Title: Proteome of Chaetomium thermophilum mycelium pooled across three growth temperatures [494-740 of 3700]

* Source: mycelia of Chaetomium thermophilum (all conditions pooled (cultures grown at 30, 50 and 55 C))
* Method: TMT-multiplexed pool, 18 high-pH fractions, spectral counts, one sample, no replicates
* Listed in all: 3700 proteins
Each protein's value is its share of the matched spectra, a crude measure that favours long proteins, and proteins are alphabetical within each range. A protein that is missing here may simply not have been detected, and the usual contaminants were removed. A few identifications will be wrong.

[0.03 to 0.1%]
* ADK1 – Adenylate kinase [G0RY15]
* CTHT_0000590 – alcohol dehydrogenase (NADP(+)) [G0RYU3]
* CTHT_0000930 – lytic cellulose monooxygenase (C4-dehydrogenating) [G0RYX6]
* CTHT_0001560 – Putative ubiquitin fusion degradation protein [G0RZ35]
* CTHT_0001590 – AAA+ ATPase domain-containing protein [G0RZ38]
* CTHT_0001800 – Uncharacterized protein [G0RZ59]
* CTHT_0001910 – Glutathione reductase [G0RZ70]
* CTHT_0002020 – Threonine synthase [G0RZ80]
* CTHT_0002330 – Carboxylic ester hydrolase [G0RZB1]
* CTHT_0002560 – Cyclin dependent-like protein [G0RZD3]
* CTHT_0002990 – Histone H4 [G0RZH6]
* CTHT_0003590 – Eukaryotic translation initiation factor 3 subunit D [G0RZN4]
* CTHT_0003710 – Uncharacterized protein [G0RZP6]
* CTHT_0003860 – Putative FAD binding protein [G0RZR1]
* CTHT_0004390 – Methyltransferase-like protein [G0RZV9]
* CTHT_0004500 – Uncharacterized protein [G0RXW2]
* CTHT_0004610 – Actin-related protein 3 [G0RXX3]
* CTHT_0004810 – Putative GTP-binding protein [G0RXZ2]
* CTHT_0006230 – 1,4-alpha-glucan-branching enzyme [G0RYC8]
* CTHT_0006310 – Putative ribosome associated protein [G0RYD6]
* CTHT_0006340 – Sterol 24-C-methyltransferase [G0RYD9]
* CTHT_0006350 – Pyruvate dehydrogenase E1 component subunit beta, mitochondrial [G0RYE0]
* CTHT_0006400 – Uncharacterized protein [G0RYE4]
* CTHT_0006480 – YAG7-like dimerisation domain-containing protein [G0RYF2]
* CTHT_0006590 – Prohibitin-like protein [G0RYG3]
* CTHT_0006740 – F-box domain-containing protein [G0RYH8]
* CTHT_0006820 – RuvB-like helicase [G0RYI5]
* CTHT_0007260 – Mitochondrial carrier protein [G0RYM9]
* CTHT_0007400 – Uncharacterized protein [G0RYP3]
* CTHT_0007760 – 5-methyltetrahydropteroyltriglutamate-homocysteine S-methyltransferase-like protein [G0RYS8]
* CTHT_0008160 – Serine-type endopeptidase-like protein [G0RZZ4]
* CTHT_0008520 – Putative mitochondrial carrier protein [G0S028]
* CTHT_0008580 – O-acetylhomoserine aminocarboxypropyltransferase [G0S034]
* CTHT_0008700 – Ornithine carbamoyltransferase, mitochondrial [G0S045]
* CTHT_0008710 – Acetolactate synthase small subunit-like protein [G0S046]
* CTHT_0008760 – Vesicular-fusion protein sec17-like protein [G0S051]
* CTHT_0009060 – 60S acidic ribosomal protein P2-like protein [G0S079]
* CTHT_0009210 – Methylenetetrahydrofolate dehydrogenase [G0S093]
* CTHT_0009550 – HMG box domain-containing protein [G0S0C7]
* CTHT_0010260 – Putative proteasome protein [G0S0J7]
* CTHT_0010500 – Formyltetrahydrofolate deformylase-like protein [G0S0M1]
* CTHT_0010700 – NIPSNAP domain-containing protein [G0S0N9]
* CTHT_0010790 – Putative short-chain protein [G0S0P8]
* CTHT_0010930 – Glycine cleavage system P protein [G0S0R1]
* CTHT_0011540 – Dolichyl-phosphate-mannose--protein mannosyltransferase [G0S0X1]
* CTHT_0011600 – Ubiquitin carboxyl-terminal hydrolase [G0S0X7]
* CTHT_0011760 – 60S ribosomal protein l21-like protein [G0S0Z3]
* CTHT_0011770 – 40S ribosomal protein s9-like protein [G0S0Z4]
* CTHT_0012160 – Putative GTP binding protein [G0S131]
* CTHT_0013250 – enoyl-[acyl-carrier-protein] reductase [G0S1D9]
* CTHT_0013440 – Superoxide dismutase [G0S1F8]
* CTHT_0014020 – 26S proteasome regulatory subunit rpn5-like protein [G0S1L4]
* CTHT_0014470 – ATP synthase subunit d, mitochondrial [G0S1Q8]
* CTHT_0014490 – 60S ribosomal protein L14-like protein [G0S1R0]
* CTHT_0014550 – DUF8035 domain-containing protein [G0S1R6]
* CTHT_0014900 – Putative oxysterol-binding protein [G0S1U9]
* CTHT_0014990 – Uncharacterized protein [G0S1V7]
* CTHT_0015440 – Uncharacterized protein [G0S1Z9]
* CTHT_0015700 – hydroxymethylglutaryl-CoA lyase [G0S221]
* CTHT_0015730 – LsmAD domain-containing protein [G0S224]
* CTHT_0016060 – GrpE protein homolog [G0S257]
* CTHT_0016800 – Amine oxidase [G0S2D0]
* CTHT_0016880 – mRNA 3'-end-processing protein RNA14 [G0S2D8]
* CTHT_0017160 – Thiamine thiazole synthase [G0S2G6]
* CTHT_0017550 – Putative phosphatidylinositol transporter protein [G0S2K5]
* CTHT_0018070 – Glycylpeptide N-tetradecanoyltransferase [G0S2Q3]
* CTHT_0018170 – 26S proteasome regulatory subunit RPN2 [G0S2R3]
* CTHT_0018510 – Nucleolar protein 56 [G0S2U4]
* CTHT_0019260 – Putative transporter protein [G0S312]
* CTHT_0021170 – L-ornithine N(5)-monooxygenase [G0S8B7]
* CTHT_0021410 – Peptidase A1 domain-containing protein [G0S3I8]
* CTHT_0021920 – Probable dipeptidyl-aminopeptidase B [G0S3Y9]
* CTHT_0022200 – DMAP1-binding domain-containing protein [G0S415]
* CTHT_0022690 – NADH-cytochrome b5 reductase [G0S4G1]
* CTHT_0023360 – RNA binding protein [G0S4S5]
* CTHT_0024050 – Isochorismatase-like domain-containing protein [G0S546]
* CTHT_0024090 – Pre-mRNA-splicing factor RSE1 [G0S5A2]
* CTHT_0024190 – Small COPII coat GTPase SAR1 [G0S5B2]
* CTHT_0024750 – L-type lectin-like domain-containing protein [G0S5M0]
* CTHT_0025050 – Pyruvate dehydrogenase complex protein X component, mitochondrial [G0S5Q0]
* CTHT_0025400 – 6-phosphogluconolactonase [G0S5Y8]
* CTHT_0025510 – K Homology domain-containing protein [G0S5Z9]
* CTHT_0025710 – E3 ubiquitin protein ligase [G0S619]
* CTHT_0026330 – Coatomer subunit delta [G0S6I4]
* CTHT_0026510 – Acetoacetate-CoA ligase-like protein [G0S6K2]
* CTHT_0026600 – G protein beta subunit-like protein [G0S6L1]
* CTHT_0027620 – RNA helicase [G0S768]
* CTHT_0027770 – Terpene cyclase/mutase family member [G0S783]
* CTHT_0028130 – phosphoserine transaminase [G0S7H2]
* CTHT_0028210 – Proteasome subunit alpha type [G0S7I0]
* CTHT_0028550 – DNA replication licensing factor MCM5 [G0S7R5]
* CTHT_0028620 – Translocase of outer membrane 40 kDa subunit [G0S7S2]
* CTHT_0028640 – Dehydrogenase-like protein [G0S7S4]
* CTHT_0028810 – Signal recognition particle subunit SRP72 [G0S7U1]
* CTHT_0028920 – Large ribosomal subunit protein mL38 [G0S7V2]
* CTHT_0028960 – Vacuolar protein 8 [G0S7V6]
* CTHT_0029300 – Non-specific serine/threonine protein kinase [G0S842]
* CTHT_0030070 – chitin synthase [G0S3N9]
* CTHT_0030270 – DnaJ homolog 1, mitochondrial [G0S3Q7]
* CTHT_0031170 – Pantoate--beta-alanine ligase [G0S4J3]
* CTHT_0031420 – Survival factor 1 [G0S4L4]
* CTHT_0031850 – alpha-glucosidase [G0S4V9]
* CTHT_0032700 – Profilin [G0S593]
* CTHT_0032780 – Squalene monooxygenase [G0S5A1]
* CTHT_0033310 – 2,5-diamino-6-ribosylamino-4(3H)-pyrimidinone 5'-phosphate reductase [G0S5K8]
* CTHT_0033320 – 26S proteasome regulatory subunit RPN1 [G0S5K9]
* CTHT_0033420 – isopentenyl-diphosphate Delta-isomerase [G0S5S2]
* CTHT_0033730 – Signal recognition particle subunit SRP68 [G0S5V2]
* CTHT_0033830 – NEDD8-activating enzyme E1 regulatory subunit [G0S5W2]
* CTHT_0034130 – Adenylyl cyclase-associated protein [G0S645]
* CTHT_0034160 – Uncharacterized protein [G0S647]
* CTHT_0035530 – Putative tRNA-binding protein [G0S6Y9]
* CTHT_0035890 – Bud site selection protein [G0S724]
* CTHT_0035900 – Reductase-like protein [G0S725]
* CTHT_0036610 – cyclin-dependent kinase [G0S7K2]
* CTHT_0036620 – Putative suppressor of profilin protein [G0S7K3]
* CTHT_0036890 – 3-hydroxyisobutyrate dehydrogenase [G0S7M8]
* CTHT_0036940 – Protein kinase domain-containing protein [G0S7N3]
* CTHT_0037020 – Thioredoxin [G0S7P1]
* CTHT_0037650 – Probable quinone oxidoreductase [G0S805]
* CTHT_0038270 – Putative mRNA transport regulator (Mtr10) protein [G0S8J1]
* CTHT_0038390 – Endocytosis protein 3 [G0S8K3]
* CTHT_0038480 – Phospholipase [G0S8L2]
* CTHT_0038600 – Reticulon-like protein [G0S8M4]
* CTHT_0038820 – ARF GTPase activator-like protein [G0S3T9]
* CTHT_0038920 – Dynein heavy chain, cytoplasmic [G0S3U5]
* CTHT_0039150 – Cullin-1 [G0S3W8]
* CTHT_0039320 – Uncharacterized protein [G0S3Y5]
* CTHT_0039340 – NADH dehydrogenase [ubiquinone] iron-sulfur protein 4, mitochondrial [G0S3Y7]
* CTHT_0040520 – Putative very-long-chain protein [G0SA02]
* CTHT_0041130 – non-specific serine/threonine protein kinase [G0SA62]
* CTHT_0041430 – F-actin-capping protein subunit alpha [P9WF01]
* CTHT_0042000 – Glucanase [G0SAE6]
* CTHT_0042300 – Class E vacuolar protein-sorting machinery protein HSE1 [G0SAH4]
* CTHT_0042550 – 60S ribosomal protein L8 [G0SAJ9]
* CTHT_0042770 – Altered inheritance of mitochondria protein 21 [G0SAM1]
* CTHT_0043350 – Sulfite reductase [G0S8T8]
* CTHT_0043400 – NADH-ubiquinone oxidoreductase 30.4 kDa subunit-like protein [G0S8U1]
* CTHT_0043490 – ABC transporter domain-containing protein [G0S8U8]
* CTHT_0044120 – Uncharacterized protein [G0S908]
* CTHT_0044180 – Putative LAS seventeen-binding protein [G0S914]
* CTHT_0044440 – RNA recognition motif-containing protein [G0S940]
* CTHT_0044600 – Putative regulator of chromosome condensation protein [G0S954]
* CTHT_0044670 – Mitochondrial genome maintenance protein MGM101 [G0S960]
* CTHT_0044980 – Cytochrome oxidase c assembly-domain-containing protein [G0S990]
* CTHT_0045000 – 60S ribosomal protein L13 [G0S992]
* CTHT_0045020 – acetyl-CoA C-acyltransferase [G0S994]
* CTHT_0045230 – Ribosomal protein L18-like protein [G0S9B5]
* CTHT_0045450 – Anthranilate synthase component I-like protein [G0S9D5]
* CTHT_0046380 – Serine/threonine-protein kinase TOR [G0S9M0]
* CTHT_0046740 – Putative FAD binding protein [G0S9Q6]
* CTHT_0047040 – U4/U6 snRNA-associated-splicing factor PRP24 [G0S9S9]
* CTHT_0047550 – Putative 2 iron, 2 sulfur cluster binding protein [G0S9X8]
* CTHT_0047830 – Squalene synthase [G0SAU6]
* CTHT_0047930 – Fumarate reductase [G0SAV6]
* CTHT_0048050 – Thiosulfate sulfurtransferase-like protein [G0SAW7]
* CTHT_0048070 – t-SNARE coiled-coil homology domain-containing protein [G0SAW9]
* CTHT_0048450 – Protein transport protein SEC24 [G0SB06]
* CTHT_0048740 – NADH dehydrogenase (Ubiquinone)-like protein [G0SB35]
* CTHT_0049510 – Dehydrogenase FUB6 [G0SBA4]
* CTHT_0050940 – Protein phosphatase 2C homolog 2 [G0SD91]
* CTHT_0051230 – cysteine desulfurase [G0SDB9]
* CTHT_0051380 – Carbon-sulfur lyase-like protein [G0SDD3]
* CTHT_0052280 – Ubiquitin-like modifier-activating enzyme ATG7 [G0SDM2]
* CTHT_0052320 – Uncharacterized protein [G0SDM6]
* CTHT_0052700 – Putative GTP-binding protein [G0SDR3]
* CTHT_0053670 – Uncharacterized protein [G0SBI2]
* CTHT_0053970 – GTP-binding nuclear protein [G0SBL1]
* CTHT_0054040 – Actin-related protein 2/3 complex subunit [G0SBL8]
* CTHT_0054540 – 40S ribosomal protein S16-like protein [G0SBR7]
* CTHT_0055020 – Actin-related protein 4 [G0SBW4]
* CTHT_0055410 – N-acetyltransferase-like protein [G0SC02]
* CTHT_0055850 – RRM domain-containing protein [G0SC42]
* CTHT_0056030 – Glycerol-3-phosphate dehydrogenase [G0SC59]
* CTHT_0056900 – 60S ribosomal protein L20 [G0SCE2]
* CTHT_0057080 – NADH-ubiquinone oxidoreductase 49 kDa subunit-like protein [G0SCG0]
* CTHT_0057150 – DNA replication licensing factor MCM4 [G0SCG6]
* CTHT_0057180 – Dolichyl-diphosphooligosaccharide--protein glycosyltransferase subunit 1 [G0SCG8]
* CTHT_0057460 – Prohibitin [G0SCJ5]
* CTHT_0058300 – Fe2OG dioxygenase domain-containing protein [G0SCS9]
* CTHT_0058350 – ATP synthase-like protein [G0SCT4]
* CTHT_0058360 – Methyltransferase-like protein [G0SCT5]
* CTHT_0058480 – DNA-directed RNA polymerase subunit [G0SCU7]
* CTHT_0058670 – Myosin-1 [G0SCX1]
* CTHT_0058870 – Guanine nucleotide exchange factor synembryn-like protein [G0SCZ0]
* CTHT_0059140 – Putative 60S ribosomal protein [G0SD68]
* CTHT_0059210 – amidase [G0SD75]
* CTHT_0059350 – V-type proton ATPase subunit C [G0SEQ7]
* CTHT_0059500 – Phospho-2-dehydro-3-deoxyheptonate aldolase [G0SES1]
* CTHT_0059740 – Mitochondrial exoribonuclease II-like protein [G0SEU5]
* CTHT_0060110 – Inosine/uridine-preferring nucleoside hydrolase domain-containing protein [G0SEY2]
* CTHT_0060510 – Casein kinase II subunit alpha [G0SF20]
* CTHT_0060540 – Uncharacterized protein [G0SF23]
* CTHT_0060860 – Putative transcription elongation factor [G0SF55]
* CTHT_0061760 – Tryptophan--tRNA ligase, cytoplasmic [G0SFE5]
* CTHT_0062180 – Glutaminase-like protein [G0SE26]
* CTHT_0062430 – Trehalase [G0SE50]
* CTHT_0062440 – Amidophosphoribosyltransferase [G0SE51]
* CTHT_0063670 – Coenzyme A synthetase-like protein [G0SEG5]
* CTHT_0063690 – C2H2-type domain-containing protein [G0SEG7]
* CTHT_0063760 – Putative voltage-gated protein [G0SEH4]
* CTHT_0063830 – 60S ribosomal protein L10-like protein [G0SEI1]
* CTHT_0063880 – Mitogen-activated protein kinase [G0SEI6]
* CTHT_0064510 – Phosphoribosylaminoimidazole-succinocarboxamide synthase [G0SEP7]
* CTHT_0064520 – D-isomer specific 2-hydroxyacid dehydrogenase NAD-binding domain-containing protein [G0SEP8]
* CTHT_0064710 – 3-ketoacyl-CoA thiolase-like protein [G0SG18]
* CTHT_0064990 – Fe2OG dioxygenase domain-containing protein [G0SG45]
* CTHT_0066070 – hydroxyacylglutathione hydrolase [G0SGE8]
* CTHT_0066360 – Glutathione S-transferase-like protein [G0SGH6]
* CTHT_0066380 – 60S ribosomal protein L12-like protein [G0SGH8]
* CTHT_0066530 – Arginine biosynthesis bifunctional protein ArgJ, mitochondrial [G0SGJ3]
* CTHT_0067840 – Calmodulin [G0SGW8]
* CTHT_0067980 – rRNA 2'-O-methyltransferase fibrillarin [G0SGY2]
* CTHT_0068060 – Putative nitroreductase family protein [G0SGZ0]
* CTHT_0068320 – peptidylprolyl isomerase [G0SH14]
* CTHT_0068560 – Acyltransferase-like protein [G0SH37]
* CTHT_0068600 – Sugar phosphate phosphatase [G0SH40]
* CTHT_0068840 – 60S ribosomal protein L16-like protein [G0SH61]
* CTHT_0069290 – Uncharacterized protein [G0SHA3]
* CTHT_0069850 – Proteasome subunit alpha type [G0SHF6]
* CTHT_0069910 – Cysteine synthase 1 [G0SHG2]
* CTHT_0070110 – S-formylglutathione hydrolase [G0SHI2]
* CTHT_0070140 – J domain-containing protein [G0SHI5]
* CTHT_0070250 – Putative 60S ribosomal protein [G0SHJ6]
* CTHT_0070330 – Exportin-T [G0SHK4]
* CTHT_0070380 – Uncharacterized protein [G0SHK7]
* CTHT_0070440 – Uncharacterized protein [G0SHL3]
* CTHT_0070450 – aspartyl aminopeptidase [G0SHL4]
* CTHT_0071140 – Putative polyadenylated RNA protein [G0SFK3]
* CTHT_0071200 – 40S ribosomal protein S19-like protein [G0SFK8]
* CTHT_0072010 – Rhodanese domain-containing protein [G0SFT0]
* CTHT_0072220 – Methyltransferase-like protein [G0SFV0]
* CTHT_0073340 – non-specific serine/threonine protein kinase [G0SHT9]
* CTHT_0073800 – Putative recessive suppressor of secretory protein [G0SHY3]
* CTHT_0073810 – GTP-binding protein ypt5 [G0SHY4]
* CTHT_0073980 – NADP-dependent oxidoreductase domain-containing protein [G0SI00]
* CTHT_0074700 – Mitochondrial import inner membrane translocase subunit TIM50 [G0SI68]
* EFM4 – Protein-lysine N-methyltransferase EFM4 [G0S6J0]
* INT6 – Eukaryotic translation initiation factor 3 subunit E [G0S383]
* NUP120 – Nucleoporin NUP120 [G0S0E7]
* NUP159 – Nucleoporin NUP159 [G0SBS8]
* PSD2 – Phosphatidylserine decarboxylase proenzyme 2 [G0SDP0]
* RLI1 – Translation initiation factor RLI1 [G0SEV9]
* RPS0 – Small ribosomal subunit protein uS2 [G0RYF9]
* SEC13 – Protein transport protein SEC13 [G0SA60]
* SEY1 – GB1/RHD3-type G domain-containing protein [G0RYQ1]
* TIF35 – Eukaryotic translation initiation factor 3 subunit G [G0S5V8]